== Rattus norvegicus Abra (Actin-binding Rho-activating protein) ==

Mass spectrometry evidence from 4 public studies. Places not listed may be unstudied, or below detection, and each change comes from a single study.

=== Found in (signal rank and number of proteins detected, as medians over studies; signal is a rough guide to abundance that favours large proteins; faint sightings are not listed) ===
- primitive heart tube | rank 2500 of 7100 (1 study)
- heart | rank 3100 of 6500 (2 studies, 2400 to 3800)

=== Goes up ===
- 4 h after 13.5 min ischemia-reperfusion vs early time point, without preconditioning [left ventricular myocardium of adult male Sprague-Dawley rats]: 2x (n=8)